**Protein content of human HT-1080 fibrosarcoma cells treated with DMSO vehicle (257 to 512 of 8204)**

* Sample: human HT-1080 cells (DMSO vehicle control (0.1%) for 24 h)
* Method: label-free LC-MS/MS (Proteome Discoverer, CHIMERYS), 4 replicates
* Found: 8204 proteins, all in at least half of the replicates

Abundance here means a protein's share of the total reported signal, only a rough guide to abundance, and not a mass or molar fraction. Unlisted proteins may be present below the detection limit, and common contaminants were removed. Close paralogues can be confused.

| Rank | Gene | Amount (ppm) |
| --- | --- | --- |
| 257 | RPL35 | 680 |
| 258 | ACAT1 | 670 |
| 259 | AHCY | 670 |
| 260 | RPL10 | 670 |
| 261 | ACTR3 | 660 |
| 262 | RPL19 | 660 |
| 263 | COL6A3 | 650 |
| 264 | VARS1 | 650 |
| 265 | YBX1 | 650 |
| 266 | SRRM2 | 650 |
| 267 | PRMT1 | 650 |
| 268 | HNRNPH3 | 640 |
| 269 | RPL31 | 640 |
| 270 | BSG | 640 |
| 271 | KARS1 | 640 |
| 272 | GPI | 640 |
| 273 | IGF2R | 640 |
| 274 | HNRNPL | 640 |
| 275 | KHSRP | 630 |
| 276 | CTSB | 630 |
| 277 | EIF3E | 630 |
| 278 | GOT2 | 630 |
| 279 | YARS1 | 630 |
| 280 | RPS5 | 630 |
| 281 | PCBP1 | 620 |
| 282 | RPS12 | 620 |
| 283 | XPO1 | 620 |
| 284 | EPHA2 | 620 |
| 285 | MCM6 | 620 |
| 286 | RPL18A | 620 |
| 287 | SMC3 | 610 |
| 288 | DYNC1LI1 | 610 |
| 289 | RPL38 | 610 |
| 290 | FKBP10 | 610 |
| 291 | PSMD13 | 610 |
| 292 | H2AZ1 | 600 |
| 293 | IPO5 | 600 |
| 294 | TUBA4A | 600 |
| 295 | PFKP | 600 |
| 296 | NCEH1 | 600 |
| 297 | PABPC1 | 600 |
| 298 | HADHA | 600 |
| 299 | PGD | 600 |
| 300 | SMC1A | 600 |
| 301 | AHSA1 | 600 |
| 302 | TOP1 | 600 |
| 303 | YWHAB | 600 |
| 304 | RPL32 | 590 |
| 305 | RPL30 | 590 |
| 306 | GLUD1 | 590 |
| 307 | PRPF19 | 580 |
| 308 | CAPZB | 580 |
| 309 | MACROH2A1 | 580 |
| 310 | ELAVL1 | 580 |
| 311 | PUF60 | 580 |
| 312 | MCM7 | 570 |
| 313 | CAD | 570 |
| 314 | NSUN2 | 560 |
| 315 | SMC2 | 560 |
| 316 | GTF2I | 560 |
| 317 | DPYSL2 | 560 |
| 318 | ARPC2 | 560 |
| 319 | DDX1 | 560 |
| 320 | CHD4 | 560 |
| 321 | TAGLN2 | 550 |
| 322 | HEATR1 | 550 |
| 323 | KTN1 | 550 |
| 324 | MACF1 | 550 |
| 325 | COPB1 | 550 |
| 326 | EIF2A | 540 |
| 327 | RANGAP1 | 540 |
| 328 | ASPH | 540 |
| 329 | ETF1 | 540 |
| 330 | PSMC5 | 540 |
| 331 | MDH1 | 540 |
| 332 | DDOST | 540 |
| 333 | PSMD3 | 540 |
| 334 | AARS1 | 540 |
| 335 | MCM5 | 540 |
| 336 | ANXA6 | 540 |
| 337 | MYBBP1A | 540 |
| 338 | PDCD6IP | 540 |
| 339 | PARK7 | 540 |
| 340 | DDX46 | 540 |
| 341 | IPO7 | 540 |
| 342 | GSTO1 | 530 |
| 343 | MCM2 | 530 |
| 344 | RANBP2 | 530 |
| 345 | RSL1D1 | 530 |
| 346 | COPB2 | 530 |
| 347 | ALDH18A1 | 520 |
| 348 | APMAP | 520 |
| 349 | ARHGDIA | 520 |
| 350 | NUP205 | 520 |
| 351 | EIF4A3 | 520 |
| 352 | MCM4 | 520 |
| 353 | PSMC3 | 520 |
| 354 | EIF6 | 520 |
| 355 | SSB | 520 |
| 356 | NAA15 | 510 |
| 357 | GTPBP4 | 510 |
| 358 | RCC1 | 510 |
| 359 | STRAP | 510 |
| 360 | SF3B2 | 510 |
| 361 | ACTR2 | 510 |
| 362 | HNRNPH1 | 510 |
| 363 | STIP1 | 500 |
| 364 | PSMD6 | 500 |
| 365 | ATP5MG | 500 |
| 366 | RPS17 | 500 |
| 367 | TXNRD1 | 500 |
| 368 | FTSJ3 | 500 |
| 369 | ABCE1 | 500 |
| 370 | GPD2 | 500 |
| 371 | CSDE1 | 500 |
| 372 | HNRNPUL2 | 490 |
| 373 | HMGB1 | 490 |
| 374 | HSPA1B | 490 |
| 375 | LONP1 | 490 |
| 376 | RPS28 | 490 |
| 377 | ATP5PO | 490 |
| 378 | RPL35A | 490 |
| 379 | DST | 490 |
| 380 | FAU | 490 |
| 381 | DHX30 | 490 |
| 382 | CACYBP | 480 |
| 383 | FARSB | 480 |
| 384 | SRSF7 | 480 |
| 385 | SSRP1 | 480 |
| 386 | EPB41L2 | 480 |
| 387 | ARCN1 | 470 |
| 388 | GMPS | 470 |
| 389 | PRDX5 | 470 |
| 390 | ITGA6 | 470 |
| 391 | NUP93 | 470 |
| 392 | FKBP4 | 470 |
| 393 | MYLK | 470 |
| 394 | CAPN2 | 470 |
| 395 | ACADVL | 470 |
| 396 | GSTP1 | 470 |
| 397 | TOP2A | 470 |
| 398 | FH | 460 |
| 399 | CORO1C | 460 |
| 400 | UGGT1 | 460 |
| 401 | RBMX | 460 |
| 402 | PDCD11 | 460 |
| 403 | NACA | 460 |
| 404 | EZR | 460 |
| 405 | NSF | 460 |
| 406 | FXR1 | 460 |
| 407 | PTGES3 | 460 |
| 408 | MIF | 450 |
| 409 | CAPZA1 | 450 |
| 410 | RPS21 | 450 |
| 411 | MTDH | 450 |
| 412 | MAP1B | 450 |
| 413 | RTCB | 450 |
| 414 | ATP5F1C | 450 |
| 415 | PPP2R1A | 450 |
| 416 | SNRNP70 | 450 |
| 417 | PSMC4 | 450 |
| 418 | NOP56 | 440 |
| 419 | RRP12 | 440 |
| 420 | EIF5B | 440 |
| 421 | LRRC59 | 440 |
| 422 | DDX18 | 440 |
| 423 | ESYT1 | 440 |
| 424 | MARS1 | 440 |
| 425 | SDHA | 440 |
| 426 | PSMD12 | 440 |
| 427 | SERBP1 | 440 |
| 428 | EIF3D | 430 |
| 429 | EIF3G | 430 |
| 430 | PSMC6 | 430 |
| 431 | BZW1 | 430 |
| 432 | NOP2 | 430 |
| 433 | CDC37 | 430 |
| 434 | TUBB4B | 430 |
| 435 | PYGB | 430 |
| 436 | IGF2BP2 | 430 |
| 437 | CALU | 430 |
| 438 | EIF2S2 | 430 |
| 439 | PLOD3 | 420 |
| 440 | OAT | 420 |
| 441 | RBM14 | 420 |
| 442 | QARS1 | 420 |
| 443 | GOLGB1 | 420 |
| 444 | MYL6 | 420 |
| 445 | KHDRBS1 | 420 |
| 446 | CTPS1 | 420 |
| 447 | PLS3 | 420 |
| 448 | SET | 420 |
| 449 | EIF3I | 420 |
| 450 | DNMT1 | 420 |
| 451 | PSAP | 420 |
| 452 | SRPRB | 420 |
| 453 | RNH1 | 410 |
| 454 | STOML2 | 410 |
| 455 | USP7 | 410 |
| 456 | ACOT7 | 410 |
| 457 | NPEPPS | 410 |
| 458 | EEF1B2 | 410 |
| 459 | MVP | 400 |
| 460 | MTREX | 400 |
| 461 | OPA1 | 400 |
| 462 | LMAN1 | 400 |
| 463 | ATP6V1A | 400 |
| 464 | UBE2N | 400 |
| 465 | OLA1 | 400 |
| 466 | RPL36 | 400 |
| 467 | ACSL3 | 400 |
| 468 | ECHS1 | 390 |
| 469 | TPT1 | 390 |
| 470 | THRAP3 | 390 |
| 471 | NOP58 | 390 |
| 472 | LETM1 | 390 |
| 473 | GLS | 390 |
| 474 | GARS1 | 390 |
| 475 | TJP2 | 390 |
| 476 | TMX1 | 390 |
| 477 | PALS1 | 390 |
| 478 | ARPC4 | 390 |
| 479 | CKAP5 | 390 |
| 480 | KIF5B | 390 |
| 481 | ETFB | 380 |
| 482 | COPG1 | 380 |
| 483 | FSCN1 | 380 |
| 484 | CAPRIN1 | 380 |
| 485 | TALDO1 | 380 |
| 486 | UBR4 | 380 |
| 487 | SMARCA5 | 380 |
| 488 | PLOD2 | 380 |
| 489 | NAP1L1 | 380 |
| 490 | HADHB | 380 |
| 491 | ATP1B3 | 370 |
| 492 | NAMPT | 370 |
| 493 | NUP98 | 370 |
| 494 | SSBP1 | 370 |
| 495 | SMC4 | 370 |
| 496 | FBL | 370 |
| 497 | SRSF3 | 370 |
| 498 | GFM1 | 370 |
| 499 | GRSF1 | 370 |
| 500 | PRPF6 | 360 |
| 501 | PSME3 | 360 |
| 502 | SEPTIN2 | 360 |
| 503 | UPF1 | 360 |
| 504 | VDAC3 | 360 |
| 505 | HK2 | 360 |
| 506 | SNRPA1 | 360 |
| 507 | LIMA1 | 360 |
| 508 | RPL24 | 360 |
| 509 | HNRNPDL | 360 |
| 510 | TMPO | 350 |
| 511 | API5 | 350 |
| 512 | EIF3F | 350 |